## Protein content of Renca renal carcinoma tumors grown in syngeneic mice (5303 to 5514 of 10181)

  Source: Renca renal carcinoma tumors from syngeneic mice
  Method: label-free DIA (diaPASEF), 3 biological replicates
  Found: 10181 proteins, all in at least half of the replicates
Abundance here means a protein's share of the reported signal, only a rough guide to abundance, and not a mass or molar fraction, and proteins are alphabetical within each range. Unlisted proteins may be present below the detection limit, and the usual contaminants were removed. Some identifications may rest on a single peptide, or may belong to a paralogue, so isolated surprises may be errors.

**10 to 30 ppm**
  Acss1
  Adat2
  Als2
  Angel2
  Ap4b1
  Ap4e1
  Ap4s1
  Arid2
  Armh3
  Arrb1
  Asap1
  Asf1a
  Atg2b
  Atp8a1
  Aurkaip1
  B3glct
  Bex6
  Bnip2
  Brd3
  C1qtnf6
  Ca12
  Capn5
  Ccl8
  Ccnh
  Cd109
  Cd38
  Cetn2
  Ch25h
  Chd2
  Cit
  Clgn
  Cmss1
  Cnot6l
  Cox7a2l
  Cps1
  Cspg4
  Ctnna2
  Cyp39a1
  Dcp1a
  Ddah2
  Deup1
  Dok3
  DSCC1
  Dvl2
  Eef1akmt4-Ece2
  Egln3
  Elovl5
  Emc10
  Eml1
  Epb41l3
  Epn1
  Exd2
  Fads2
  Fam136a
  Ferry3
  Fez2
  Foxk2
  Fry
  Fuca2
  Gabpb2
  Gfod2
  Gnl2
  Gpam
  Gpnmb
  Gramd1a
  Gxylt1
  Haus3
  Haus8
  Hexim2
  Hmmr
  Hpgds
  Hyi
  Ifi44l
  Ifit3
  Impdh1
  Ipo8
  Iqsec1
  Irgq
  Junb
  Kbtbd4
  Kcmf1
  Lama3
  Laptm4b
  Lcp2
  Ldlrap1
  Llgl2
  Ltv1
  Mafg
  Map2k3
  Mapk8
  Mars2
  Mcm3ap
  Metap1d
  Mfsd6
  Micall2
  Mief1
  Mlf2
  Mmp14
  Mphosph6
  Mrc2
  Mrpl54
  Mrtfa
  Mt1
  Mzt2
  Naa20
  Nab1
  Ncdn
  Nfat5
  Nol3
  Nos2
  Nsun6
  Nub1
  Nudt8
  Oard1
  Ogfod1
  Oma1
  Osmr
  Otud7a
  Oxnad1
  Ig kappa chain V-II region 17S29.1 (P03976)
  P33monox
  Pak4
  Pars2
  Patl1
  Pcif1
  Pcmtd2
  Pde6d
  Peds1
  Phospho1
  Pip4k2b
  Pisd
  Pithd1
  Plekhf2
  Plekhh3
  Plin1
  Plxnd1
  Pole2
  Polr1d
  Polr3c
  Prg2
  Psme3ip1
  Ptger3
  Ptpmt1
  Ptprk
  UPF0688 protein C1orf174 homolog (Q80WR5)
  UPF0489 protein C5orf22 homolog (Q8BGC1)
  Rab29
  Rabepk
  Rassf2
  Rbm12b2
  Rbm43
  Reep3
  Rfx1
  Rgl3
  Rnasek
  Rnft1
  Rps6ka4
  Rpusd4
  Runx2
  Saa4
  Samd9l
  Selenop
  Sema4a
  Setd1a
  Sgf29
  Sgk3
  Slain2
  Slc25a15
  Slc25a33
  Slc25a42
  Slc30a1
  Slc39a10
  Slc5a3
  Slco4a1
  Smap1
  Smg9
  Smim20
  Snx33
  Spart
  Ssbp3
  Steep1
  Stk11ip
  Stk25
  Strbp
  Stx2
  Tcf21
  Terf2
  Thtpa
  Tia1
  Timm21
  Tle5
  Tmem147
  Tmem179b
  Tmem230
  Tnfrsf23
  Trim59
  Tsen2
  Ttc33
  Ttc7a
  Ubap2
  Ubp1
  Ugcg
  Unk
  Urah
  Utp14a
  Vav2
  Vps37a
  Vps37b
  Wdr89
  Wdtc1
  Yif1a
  Ythdf2